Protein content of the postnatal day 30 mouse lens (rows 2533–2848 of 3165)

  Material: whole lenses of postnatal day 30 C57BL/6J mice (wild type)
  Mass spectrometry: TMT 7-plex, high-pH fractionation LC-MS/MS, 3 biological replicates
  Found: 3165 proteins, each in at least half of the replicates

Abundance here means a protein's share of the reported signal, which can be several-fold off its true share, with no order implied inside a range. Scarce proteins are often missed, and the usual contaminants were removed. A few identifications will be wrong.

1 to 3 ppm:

| Gene | Protein id | Description |
| --- | --- | --- |
| Acsl3 | Q9CZW4 | Fatty acid CoA ligase Acsl3 |
| Akap8 | Q9DBR0 | A-kinase anchor protein 8 |
| Ankle2 | Q6P1H6 | Ankyrin repeat and LEM domain-containing protein 2 |
| Antkmt | Q501J2 | Adenine nucleotide translocase lysine N-methyltransferase |
| Apmap | Q9D7N9 | Adipocyte plasma membrane-associated protein |
| Apoh | Q01339 | Beta-2-glycoprotein 1 |
| Arhgef12 | Q8R4H2 | Rho guanine nucleotide exchange factor 12 |
| Armcx2 | Q6A058 | Armadillo repeat-containing X-linked protein 2 |
| Asap1 | Q9QWY8 | Arf-GAP with SH3 domain, ANK repeat and PH domain-containing protein 1 |
| Ascc3 | E9PZJ8 | Activating signal cointegrator 1 complex subunit 3 |
| Atad1 | Q9D5T0 | Outer mitochondrial transmembrane helix translocase |
| Ate1 | Q9Z2A5 | Arginyl-tRNA--protein transferase 1 |
| Atl3 | Q91YH5 | Atlastin-3 |
| Atp2b1 | G5E829 | Plasma membrane calcium-transporting ATPase 1 |
| Atp5mj | P56379 | ATP synthase F(0) complex subunit j, mitochondrial |
| Bag3 | Q9JLV1 | BAG family molecular chaperone regulator 3 |
| Bcap29 | Q61334 | B-cell receptor-associated protein 29 |
| Bnip3l | Q9Z2F7 | BCL2/adenovirus E1B 19 kDa protein-interacting protein 3-like |
| Braf | P28028 | Serine/threonine-protein kinase B-raf |
| Brd3 | Q8K2F0 | Bromodomain-containing protein 3 |
| Cd2bp2 | Q9CWK3 | CD2 antigen cytoplasmic tail-binding protein 2 |
| Cdipt | Q8VDP6 | CDP-diacylglycerol--inositol 3-phosphatidyltransferase |
| Cert1 | Q9EQG9 | Ceramide transfer protein |
| Chm | Q9QXG2 | Rab proteins geranylgeranyltransferase component A 1 |
| Cog2 | Q921L5 | Conserved oligomeric Golgi complex subunit 2 |
| Colgalt1 | Q8K297 | Procollagen galactosyltransferase 1 |
| Coq7 | P97478 | NADPH-dependent 3-demethoxyubiquinone 3-hydroxylase, mitochondrial |
| Cpne7 | Q0VE82 | Copine-7 |
| Cpsf7 | Q8BTV2 | Cleavage and polyadenylation specificity factor subunit 7 |
| Cryzl1 | Q921W4 | Quinone oxidoreductase-like protein 1 |
| Ctsf | Q9R013 | Cathepsin F |
| Cul7 | Q8VE73 | Cullin-7 |
| Cwc15 | Q9JHS9 | Spliceosome-associated protein CWC15 homolog |
| Dcaf8 | Q8N7N5 | DDB1- and CUL4-associated factor 8 |
| Dhdh | Q9DBB8 | Trans-1,2-dihydrobenzene-1,2-diol dehydrogenase |
| Dhx30 | Q99PU8 | ATP-dependent RNA helicase DHX30 |
| Dis3 | Q9CSH3 | Exosome complex exonuclease RRP44 |
| Eef1akmt1 | Q9CY45 | EEF1A lysine methyltransferase 1 |
| Elp4 | Q9ER73 | Elongator complex protein 4 |
| Epb41l1 | Q9Z2H5 | Band 4.1-like protein 1 |
| Ergic3 | Q9CQE7 | Endoplasmic reticulum-Golgi intermediate compartment protein 3 |
| Fam91a1 | Q3UVG3 | Protein FAM91A1 |
| Fkbp15 | Q6P9Q6 | FK506-binding protein 15 |
| Galk2 | Q68FH4 | N-acetylgalactosamine kinase |
| Galnt7 | Q80VA0 | N-acetylgalactosaminyltransferase 7 |
| Gga2 | Q6P5E6 | ADP-ribosylation factor-binding protein GGA2 |
| Gphn | Q8BUV3 | Gephyrin |
| Gsk3b | Q9WV60 | Glycogen synthase kinase-3 beta |
| Gsr | P47791 | Glutathione reductase, mitochondrial |
| Gtf3c1 | Q8K284 | General transcription factor 3C polypeptide 1 |
| Gtf3c4 | Q8BMQ2 | General transcription factor 3C polypeptide 4 |
| Gulp1 | Q8K2A1 | PTB domain-containing engulfment adapter protein 1 |
| Hist1h2af | Q8CGP5 | Histone H2A type 1-F |
| Hpf1 | Q8CFE2 | Histone PARylation factor 1 |
| Ikbkg | O88522 | NF-kappa-B essential modulator |
| Jmjd6 | Q9ERI5 | Bifunctional arginine demethylase and lysyl-hydroxylase JMJD6 |
| Kctd5 | Q8VC57 | BTB/POZ domain-containing protein KCTD5 |
| Lactb2 | Q99KR3 | Endoribonuclease LACTB2 |
| Lamtor1 | Q9CQ22 | Ragulator complex protein LAMTOR1 |
| Lig1 | P37913 | DNA ligase 1 |
| Limch1 | Q3UH68 | LIM and calponin homology domains-containing protein 1 |
| Limd2 | Q8BGB5 | LIM domain-containing protein 2 |
| Lrrc57 | Q9D1G5 | Leucine-rich repeat-containing protein 57 |
| Macroh2a2 | Q8CCK0 | Core histone macro-H2A.2 |
| Mapk14 | P47811 | Mitogen-activated protein kinase 14 |
| Mapk8 | Q91Y86 | Mitogen-activated protein kinase 8 |
| Mccc2 | Q3ULD5 | Methylcrotonoyl-CoA carboxylase beta chain, mitochondrial |
| Mcfd2 | Q8K5B2 | Multiple coagulation factor deficiency protein 2 homolog |
| Mcts1 | Q9DB27 | Malignant T-cell-amplified sequence 1 |
| Mettl1 | Q9Z120 | tRNA (guanine-N(7)-)-methyltransferase |
| Minpp1 | Q9Z2L6 | Multiple inositol polyphosphate phosphatase 1 |
| Mpdu1 | Q9R0Q9 | Mannose-P-dolichol utilization defect 1 protein |
| Mrps23 | Q8VE22 | Small ribosomal subunit protein mS23 |
| Mrps35 | Q8BJZ4 | Small ribosomal subunit protein mS35 |
| Mtx2 | O88441 | Metaxin-2 |
| Ncapd2 | Q8K2Z4 | Condensin complex subunit 1 |
| Ncbp2 | Q9CQ49 | Nuclear cap-binding protein subunit 2 |
| Ncdn | Q9Z0E0 | Neurochondrin |
| Ndufb10 | Q9DCS9 | NADH dehydrogenase [ubiquinone] 1 beta subcomplex subunit 10 |
| Ndufb4 | Q9CQC7 | NADH dehydrogenase [ubiquinone] 1 beta subcomplex subunit 4 |
| Ndufb8 | Q9D6J5 | NADH dehydrogenase [ubiquinone] 1 beta subcomplex subunit 8, mitochondrial |
| Nelfcd | Q922L6 | Negative elongation factor D |
| Ngef | Q8CHT1 | Ephexin-1 |
| Niban2 | Q8R1F1 | Protein Niban 2 |
| Nnt | Q61941 | NAD(P) transhydrogenase, mitochondrial |
| Ntmt1 | Q8R2U4 | N-terminal Xaa-Pro-Lys N-methyltransferase 1 |
| Nudcd1 | Q6PIP5 | NudC domain-containing protein 1 |
| Nudcd3 | Q8R1N4 | NudC domain-containing protein 3 |
| Oplah | Q8K010 | 5-oxoprolinase |
| P3h2 | Q8CG71 | Prolyl 3-hydroxylase 2 |
| P4ha2 | Q60716 | Prolyl 4-hydroxylase subunit alpha-2 |
| Paip2 | Q9D6V8 | Polyadenylate-binding protein-interacting protein 2 |
| Pitpnc1 | Q8K4R4 | Cytoplasmic phosphatidylinositol transfer protein 1 |
| Plcb1 | Q9Z1B3 | 1-phosphatidylinositol 4,5-bisphosphate phosphodiesterase beta-1 |
| Pnkp | Q9JLV6 | Bifunctional polynucleotide phosphatase/kinase |
| Pofut2 | Q8VHI3 | GDP-fucose protein O-fucosyltransferase 2 |
| Polr2d | Q9D7M8 | DNA-directed RNA polymerase II subunit RPB4 |
| Ppfibp1 | Q8C8U0 | Liprin-beta-1 |
| Pqbp1 | Q91VJ5 | Polyglutamine-binding protein 1 |
| Prkag1 | O54950 | 5'-AMP-activated protein kinase subunit gamma-1 |
| Prkra | Q9WTX2 | Interferon-inducible double-stranded RNA-dependent protein kinase activator A |
| Prpf3 | Q922U1 | U4/U6 small nuclear ribonucleoprotein Prp3 |
| Ptges2 | Q8BWM0 | Prostaglandin E synthase 2 |
| Ptrhd1 | D3Z4S3 | Putative peptidyl-tRNA hydrolase PTRHD1 |
| Pym1 | Q8CHP5 | Partner of Y14 and mago |
| Rab3gap2 | Q8BMG7 | Rab3 GTPase-activating protein non-catalytic subunit |
| Rabgap1 | A2AWA9 | Rab GTPase-activating protein 1 |
| Rap1a | P62835 | Ras-related protein Rap-1A |
| Rbm15 | Q0VBL3 | RNA-binding protein 15 |
| Rela | Q04207 | Transcription factor p65 |
| Rfc4 | Q99J62 | Replication factor C subunit 4 |
| Rpa3 | Q9CQ71 | Replication protein A 14 kDa subunit |
| Rprd2 | Q6NXI6 | Regulation of nuclear pre-mRNA domain-containing protein 2 |
| Rras2 | P62071 | Ras-related protein R-Ras2 |
| Sdhc | Q9CZB0 | Succinate dehydrogenase cytochrome b560 subunit, mitochondrial |
| Serpina6 | Q06770 | Corticosteroid-binding globulin |
| Sesn3 | Q9CYP7 | Sestrin-3 |
| Sin3a | Q60520 | Paired amphipathic helix protein Sin3a |
| Slc12a2 | P55012 | Solute carrier family 12 member 2 |
| Slc20a2 | Q80UP8 | Sodium-dependent phosphate transporter 2 |
| Slirp | Q9D8T7 | SRA stem-loop-interacting RNA-binding protein, mitochondrial |
| Sltm | Q8CH25 | SAFB-like transcription modulator |
| Smad4 | P97471 | Mothers against decapentaplegic homolog 4 |
| Snx9 | Q91VH2 | Sorting nexin-9 |
| Srp19 | Q9D7A6 | Signal recognition particle 19 kDa protein |
| Srpk2 | O54781 | SRSF protein kinase 2 |
| Srpra | Q9DBG7 | Signal recognition particle receptor subunit alpha |
| Stard10 | Q9JMD3 | START domain-containing protein 10 |
| Stau1 | Q9Z108 | Double-stranded RNA-binding protein Staufen homolog 1 |
| Stk24 | Q99KH8 | Serine/threonine-protein kinase 24 |
| Stx8 | O88983 | Syntaxin-8 |
| Syap1 | Q9D5V6 | Synapse-associated protein 1 |
| Synj2bp | Q9D6K5 | Synaptojanin-2-binding protein |
| Synrg | Q5SV85 | Synergin gamma |
| Sypl1 | O09117 | Synaptophysin-like protein 1 |
| Tax1bp1 | Q3UKC1 | Tax1-binding protein 1 homolog |
| Tbrg4 | Q91YM4 | FAST kinase domain-containing protein 4 |
| Timm8a1 | Q9WVA2 | Mitochondrial import inner membrane translocase subunit Tim8 A |
| Tmem87a | Q8BXN9 | Transmembrane protein 87A |
| Tomm22 | Q9CPQ3 | Mitochondrial import receptor subunit TOM22 homolog |
| Tor1aip2 | Q8BYU6 | Torsin-1A-interacting protein 2 |
| Trim32 | Q8CH72 | E3 ubiquitin-protein ligase TRIM32 |
| Txnrd2/Txnrd1 | Q9JLT4 | Thioredoxin reductase 2, mitochondrial |
| Ube2g1 | P62254 | Ubiquitin-conjugating enzyme E2 G1 |
| Ube2r2 | Q6ZWZ2 | Ubiquitin-conjugating enzyme E2 R2 |
| Ubtf | P25976 | Nucleolar transcription factor 1 |
| Usp11 | Q99K46 | Ubiquitin carboxyl-terminal hydrolase 11 |
| Usp39 | Q3TIX9 | Ubiquitin carboxyl-terminal hydrolase 39 |
| Vma22 | Q8VE99 | Vacuolar ATPase assembly protein VMA22 |
| Vti1a | O89116 | Vesicle transport through interaction with t-SNAREs homolog 1A |
| Wdr48 | Q8BH57 | WD repeat-containing protein 48 |
| Wdr6 | Q99ME2 | tRNA (34-2'-O)-methyltransferase regulator WDR6 |
| Wfs1 | P56695 | Wolframin |
| Yipf5 | Q9EQQ2 | Protein YIPF5 |
| Yy1 | Q00899 | Transcriptional repressor protein YY1 |
| Zmpste24 | Q80W54 | CAAX prenyl protease 1 homolog |
| Znf512 | Q69Z99 | Zinc finger protein 512 |

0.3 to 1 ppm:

| Symbol | Protein id | Description |
| --- | --- | --- |
| Ago2 | Q8CJG0 | Protein argonaute-2 |
| Ahsa2 | Q8N9S3 | Activator of 90 kDa heat shock protein ATPase homolog 2 |
| Ampd2 | Q9DBT5 | AMP deaminase 2 |
| Anapc1 | P53995 | Anaphase-promoting complex subunit 1 |
| Anxa11 | P97384 | Annexin A11 |
| Atp1b1 | P14094 | Sodium/potassium-transporting ATPase subunit beta-1 |
| Atrx | Q61687 | Transcriptional regulator ATRX |
| Baz1b | Q9Z277 | Tyrosine-protein kinase BAZ1B |
| Bcar3 | Q9QZK2 | Breast cancer anti-estrogen resistance protein 3 homolog |
| Bcr/Abr | Q6PAJ1 | Breakpoint cluster region protein |
| Bles03 | Q8VD62 | UPF0696 protein C11orf68 homolog |
| Bloc1s2 | Q9CWG9 | Biogenesis of lysosome-related organelles complex 1 subunit 2 |
| Camk1d | Q8BW96 | Calcium/calmodulin-dependent protein kinase type 1D |
| Cbr4 | Q91VT4 | 3-oxoacyl-[acyl-carrier-protein] reductase |
| Ccdc50 | Q810U5 | Coiled-coil domain-containing protein 50 |
| Ccdc93 | Q7TQK5 | Coiled-coil domain-containing protein 93 |
| Ccdc97 | Q9DBT3 | Coiled-coil domain-containing protein 97 |
| Cds2 | Q99L43 | Phosphatidate cytidylyltransferase 2 |
| Cemip2 | Q5FWI3 | Cell surface hyaluronidase |
| Cep170 | Q6A065 | Centrosomal protein of 170 kDa |
| Chd7 | A2AJK6 | Chromodomain-helicase-DNA-binding protein 7 |
| Clcc1 | Q99LI2 | Chloride channel CLIC-like protein 1 |
| Cnot3 | Q8K0V4 | CCR4-NOT transcription complex subunit 3 |
| Crlf3 | Q9Z2L7 | Cytokine receptor-like factor 3 |
| Cyb5b | Q9CQX2 | Cytochrome b5 type B |
| D8Ertd738e | Q8R1F0 | Leydig cell tumor 10 kDa protein homolog |
| Dnaaf5 | B9EJR8 | Dynein axonemal assembly factor 5 |
| Dnajb12 | Q9QYI4 | DnaJ homolog subfamily B member 12 |
| Dnph1 | Q80VJ3 | 5-hydroxymethyl-dUMP N-hydrolase |
| Dvl3 | Q61062 | Segment polarity protein dishevelled homolog DVL-3 |
| Ece1 | Q4PZA2 | Endothelin-converting enzyme 1 |
| Eci2 | Q9WUR2 | Enoyl-CoA delta isomerase 2 |
| Elp5 | Q99L85 | Elongator complex protein 5 |
| Exoc1 | Q8R3S6 | Exocyst complex component 1 |
| Exosc2 | Q8VBV3 | Exosome complex component RRP4 |
| Fech | P22315 | Ferrochelatase, mitochondrial |
| Fsd1 | Q7TPM6 | Fibronectin type III and SPRY domain-containing protein 1 |
| Fsd1l | Q8BYN5 | FSD1-like protein |
| Fth1 | P09528 | Ferritin heavy chain |
| Ghitm | Q91VC9 | Growth hormone-inducible transmembrane protein |
| Gm2a | Q60648 | Ganglioside GM2 activator |
| Gng12 | Q9DAS9 | Guanine nucleotide-binding protein G(I)/G(S)/G(O) subunit gamma-12 |
| Gnpda2 | Q9CRC9 | Glucosamine-6-phosphate deaminase 2 |
| Gpc6 | Q9R087 | Glypican-6 |
| Gpd2 | Q64521 | Glycerol-3-phosphate dehydrogenase, mitochondrial |
| Gpx7 | Q99LJ6 | Glutathione peroxidase 7 |
| Gripap1 | Q8VD04 | GRIP1-associated protein 1 |
| Heatr3 | Q8BQM4 | HEAT repeat-containing protein 3 |
| Heatr5b | Q8C547 | HEAT repeat-containing protein 5B |
| Hemk2 | Q6SKR2 | Methyltransferase HEMK2 |
| Hsd17b11 | Q9EQ06 | Estradiol 17-beta-dehydrogenase 11 |
| Hsd17b8 | P50171 | (3R)-3-hydroxyacyl-CoA dehydrogenase |
| Hspb6 | Q5EBG6 | Heat shock protein beta-6 |
| Ints7 | Q7TQK1 | Integrator complex subunit 7 |
| Ints9 | Q8K114 | Integrator complex subunit 9 |
| Isoc2a | P85094 | Isochorismatase domain-containing protein 2A |
| Iws1 | Q8C1D8 | Protein IWS1 homolog |
| Kctd10 | Q922M3 | BTB/POZ domain-containing adapter for CUL3-mediated RhoA degradation protein 3 |
| Kif1c | O35071 | Kinesin-like protein KIF1C |
| Kif21a | Q9QXL2 | Kinesin-like protein KIF21A |
| Kif3b | Q61771 | Kinesin-like protein KIF3B |
| Lemd2 | Q6DVA0 | LEM domain-containing protein 2 |
| Lman2l | P59481 | VIP36-like protein |
| Lyplal1 | Q3UFF7 | Lysophospholipase-like protein 1 |
| Map7d1 | A2AJI0 | MAP7 domain-containing protein 1 |
| Mbd3 | Q9Z2D8 | Methyl-CpG-binding domain protein 3 |
| Mcat | Q8R3F5 | Malonyl-CoA-acyl carrier protein transacylase, mitochondrial |
| Mcts2/Mcts1 | Q9CQ21 | Malignant T-cell-amplified sequence 2 |
| Med4 | Q9CQA5 | Mediator of RNA polymerase II transcription subunit 4 |
| Mettl13 | Q91YR5 | eEF1A lysine and N-terminal methyltransferase |
| Mkln1 | O89050 | Muskelin |
| Mmut | P16332 | Methylmalonyl-CoA mutase, mitochondrial |
| Mrfap1 | Q9CQL7 | MORF4 family-associated protein 1 |
| Mrpl13 | Q9D1P0 | Large ribosomal subunit protein uL13m |
| Mrpl39 | Q9JKF7 | Large ribosomal subunit protein mL39 |
| Mrto4 | Q9D0I8 | mRNA turnover protein 4 homolog |
| Myh3 | P13541 | Myosin-3 |
| Nadk2 | Q8C5H8 | NAD kinase 2, mitochondrial |
| Ndufs4 | Q9CXZ1 | NADH dehydrogenase [ubiquinone] iron-sulfur protein 4, mitochondrial |
| Ndufs5 | Q99LY9 | NADH dehydrogenase [ubiquinone] iron-sulfur protein 5 |
| Nfs1 | Q9Z1J3 | Cysteine desulfurase |
| Nipsnap1 | O55125 | Protein NipSnap homolog 1 |
| Nme4 | Q9WV84 | Nucleoside diphosphate kinase, mitochondrial |
| Npm3 | Q9CPP0 | Nucleoplasmin-3 |
| Nudt22 | Q9DD16 | Uridine diphosphate glucose pyrophosphatase NUDT22 |
| Nup35 | Q8R4R6 | Nucleoporin NUP35 |
| Nup88 | Q8CEC0 | Nuclear pore complex protein Nup88 |
| Obsl1 | D3YYU8 | Obscurin-like protein 1 |
| Papola | Q61183 | Poly(A) polymerase alpha |
| Pdcd2 | P46718 | Programmed cell death protein 2 |
| Pdcl3 | Q8BVF2 | Phosducin-like protein 3 |
| Pdpk1 | Q9Z2A0 | 3-phosphoinositide-dependent protein kinase 1 |
| Pggt1b | Q8BUY9 | Geranylgeranyl transferase type-1 subunit beta |
| Pigt | Q8BXQ2 | GPI-anchor transamidase component PIGT |
| Pip4k2b | Q80XI4 | Phosphatidylinositol 5-phosphate 4-kinase type-2 beta |
| Pitx3 | O35160 | Pituitary homeobox 3 |
| Pkn1 | P70268 | Serine/threonine-protein kinase N1 |
| Plbd2 | Q3TCN2 | Putative phospholipase B-like 2 |
| Pnpt1 | Q8K1R3 | Polyribonucleotide nucleotidyltransferase 1, mitochondrial |
| Poldip3 | Q8BG81 | Polymerase delta-interacting protein 3 |
| Ppic | P30412 | Peptidyl-prolyl cis-trans isomerase C |
| Ppie | Q9QZH3 | Peptidyl-prolyl cis-trans isomerase E |
| Ppp1r8 | Q8R3G1 | Nuclear inhibitor of protein phosphatase 1 |
| Ppp4c | P97470 | Serine/threonine-protein phosphatase 4 catalytic subunit |
| Ppp4r2 | Q0VGB7 | Serine/threonine-protein phosphatase 4 regulatory subunit 2 |
| Q8C3W1 | Q8C3W1 | Uncharacterized protein C1orf198 homolog |
| Rab3gap1 | Q80UJ7 | Rab3 GTPase-activating protein catalytic subunit |
| Rabac1 | Q9Z0S9 | Prenylated Rab acceptor protein 1 |
| Raver1 | Q9CW46 | Ribonucleoprotein PTB-binding 1 |
| Rbbp6 | P97868 | E3 ubiquitin-protein ligase RBBP6 |
| Rbm4 | Q8C7Q4 | RNA-binding protein 4 |
| Reep1 | Q8BGH4 | Receptor expression-enhancing protein 1 |
| Retreg3 | Q9CQV4 | Reticulophagy regulator 3 |
| Rnf20 | Q5DTM8 | E3 ubiquitin-protein ligase BRE1A |
| Rp2 | Q9EPK2 | Protein XRP2 |
| Samm50 | Q8BGH2 | Sorting and assembly machinery component 50 homolog |
| Sdsl | Q8R238 | Serine dehydratase-like |
| Sf3a2 | Q62203 | Splicing factor 3A subunit 2 |
| Sh3pxd2b | A2AAY5 | SH3 and PX domain-containing protein 2B |
| Slc16a1 | P53986 | Monocarboxylate transporter 1 |
| Snap23 | O09044 | Synaptosomal-associated protein 23 |
| Snw1 | Q9CSN1 | SNW domain-containing protein 1 |
| Son | Q9QX47 | Protein SON |
| Ssr3 | Q9DCF9 | Translocon-associated protein subunit gamma |
| Ssrp1 | Q08943 | FACT complex subunit SSRP1 |
| Stard7 | Q8R1R3 | StAR-related lipid transfer protein 7, mitochondrial |
| Stfa1 | P35175 | Stefin-1 |
| Stk3 | Q9JI10 | Serine/threonine-protein kinase 3 |
| Stn1 | Q8K2X3 | CST complex subunit STN1 |
| Stx16 | Q8BVI5 | Syntaxin-16 |
| Sumf2 | Q8BPG6 | Inactive C-alpha-formylglycine-generating enzyme 2 |
| Tab1 | Q8CF89 | TGF-beta-activated kinase 1 and MAP3K7-binding protein 1 |
| Tatdn1 | Q6P8M1 | Deoxyribonuclease TATDN1 |
| Telo2 | Q9DC40 | Telomere length regulation protein TEL2 homolog |
| Tmed1 | Q3V009 | Transmembrane emp24 domain-containing protein 1 |
| Tmem126a | Q9D8Y1 | Transmembrane protein 126A |
| Tmem43 | Q9DBS1 | Transmembrane protein 43 |
| Tmod2 | Q9JKK7 | Tropomodulin-2 |
| Tp53rkb | Q99PW4 | EKC/KEOPS complex subunit Tp53rkb |
| Trim24 | Q64127 | Transcription intermediary factor 1-alpha |
| Ttc4 | Q8R3H9 | Tetratricopeptide repeat protein 4 |
| Ttr | P07309 | Transthyretin |
| Ube2j1 | Q9JJZ4 | Ubiquitin-conjugating enzyme E2 J1 |
| Ubr3 | Q5U430 | E3 ubiquitin-protein ligase UBR3 |
| Vipas39 | Q8BGQ1 | Spermatogenesis-defective protein 39 homolog |
| Vps33b | P59016 | Vacuolar protein sorting-associated protein 33B |
| Vps35l | Q8BWQ6 | VPS35 endosomal protein-sorting factor-like |
| Vps51 | Q3UVL4 | Vacuolar protein sorting-associated protein 51 homolog |
| Washc1 | Q8VDD8 | WASH complex subunit 1 |
| Wbp11 | Q923D5 | WW domain-binding protein 11 |
| Wdr12 | Q9JJA4 | Ribosome biogenesis protein WDR12 |
| Wdsub1/Kdm5c/Nup98 | Q9D0I6 | WD repeat, SAM and U-box domain-containing protein 1 |
| Xpo4 | Q9ESJ0 | Exportin-4 |
| Yars2 | Q8BYL4 | Tyrosine--tRNA ligase, mitochondrial |
| Yes1/Src | Q04736 | Tyrosine-protein kinase Yes |
| Ypel5 | P62700 | Protein yippee-like 5 |
| Zc3h11a | Q6NZF1 | Zinc finger CCCH domain-containing protein 11A |
| Znf622 | Q91VY9 | Cytoplasmic 60S subunit biogenesis factor ZNF622 |
| Zng1 | Q8VEH6 | Zinc-regulated GTPase metalloprotein activator 1 |